# Chlorocebus sabaeus Pre-mRNA processing factor 6 (PRPF6)

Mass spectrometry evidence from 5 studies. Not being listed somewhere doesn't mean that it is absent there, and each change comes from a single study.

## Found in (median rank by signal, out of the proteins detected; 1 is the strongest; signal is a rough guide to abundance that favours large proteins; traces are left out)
  Vero E6 cells (Chlorocebus sabaeus with Severe acute respiratory syndrome coronavirus 2); #930 of 4300 (4 studies, 160 to 2800)
  COS-7 cells; #1800 of 7900 (1 study)
  Vero E6 cells; #1500 of 5100 (2 studies, 90 to 2800)